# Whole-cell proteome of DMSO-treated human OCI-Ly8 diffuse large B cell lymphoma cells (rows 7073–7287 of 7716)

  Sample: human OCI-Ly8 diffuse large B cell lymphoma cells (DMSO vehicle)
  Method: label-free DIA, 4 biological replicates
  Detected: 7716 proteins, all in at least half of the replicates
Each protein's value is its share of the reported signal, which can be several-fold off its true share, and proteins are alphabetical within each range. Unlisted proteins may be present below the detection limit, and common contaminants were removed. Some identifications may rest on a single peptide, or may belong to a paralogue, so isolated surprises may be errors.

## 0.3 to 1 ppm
  ABHD18
  ACP3
  ACP6
  ADPRH
  ALKBH6
  ANKRD16
  APBA3
  APPL2
  ARFRP1
  ARHGAP11A
  ASS1
  ASTE1
  ASXL1
  ASXL2
  ATP23
  ATXN1L
  BEND4
  BICRA
  BTBD9
  C4BPA
  C6orf136
  CASP8AP2
  CCDC97
  CCNE1
  CD99L2
  CDAN1
  CDK18
  CEFIP
  CENPN
  CENPW
  CEP104
  CEP295
  CEP68
  CHN2
  COQ2
  COQ8B
  CRTC2
  CYREN
  DAPK3
  DCAF10
  DDHD2
  DDX60L
  DHRS2
  DIPK1B
  DNMT3B
  EDEM2
  ELAC1
  EMC9
  EP400P1
  FAM221A
  FAM83G
  FAM8A1
  FAM98C
  FANCB
  FANCF
  FANCL
  FARP2
  FBXO42
  FCSK
  FOXM1
  GCH1
  GFOD2
  GGCX
  GLIPR1
  GNA15
  GRK5
  H2BC15
  HDAC9
  HMGXB4
  HOMEZ
  HPGD
  ID3
  IFI44L
  IFT140
  IFT70A
  IFT88
  IGF1R
  IL21R
  ILDR2
  INO80C
  ITGAV
  JRK
  KCTD17
  KCTD18
  KCTD2
  KCTD21
  KDM4D
  KDM5B
  KHK
  KIAA1586
  KIF21A
  KIF21B
  KLHL9
  LCP2
  LHFPL2
  LIME1
  LIN9
  MAN2B2
  MAN2C1
  MANEA
  MAP2K5
  MAPK6
  MBTPS1
  MED13L
  MICALL2
  MLLT3
  MLXIP
  MREG
  MRPL36
  MTBP
  MTMR8
  MTRF1L
  NET1
  NFATC4
  NLRC3
  NOL3
  NUDT18
  PARD6A
  PBX2
  PCMTD2
  PDE7A
  PDK2
  PDZD11
  PHAF1
  PIAS2
  PIGN
  PIGO
  PITX1
  PKIG
  PLEKHM1
  PLPP6
  POGLUT3
  PPP1R3E
  PRKD1
  PRXL2C
  PTGER4
  PTPN18
  PVALB
  RAG1
  RASA4/RASA4B
  RFXANK
  RNF5
  RNF6
  RNFT1
  RWDD3
  SCAPER
  SCNM1
  SCYL3
  SH2B2
  SH3BP5
  SH3PXD2A
  SIAE
  SIGIRR
  SIPA1L3
  SLC11A2
  SLC12A6
  SLC25A52
  SLC35B4
  SLC35F5
  SLC41A3
  SMUG1
  SNX10
  SNX19
  SORBS2
  SP2
  SPATA2
  SPIB
  SPINT1
  SSBP4
  ST13P4
  STAG3
  STRIP2
  STXBP5
  TAF1A
  TAF1C
  TCN2
  TDRD3
  TERF1
  THAP4
  TIMM10B
  TLE1
  TMC8
  TMCO6
  TMEM138
  TMEM184C
  TMUB2
  TNRC18
  TP63
  TPK1
  TRAF3IP2
  TRERF1
  TRIM3
  TRIM34
  TRMT44
  TSTD2
  TTC12
  TTC17
  VEZF1
  VOPP1
  VPS13B
  VSIR
  WBP1L
  WDR53
  WRAP73
  WRN
  YY1AP1
  ZER1
  ZFP36L1
  ZNF274
  ZNF385A
  ZNF408
  ZNF526
  ZNF808
  ZNF92
  ZNHIT1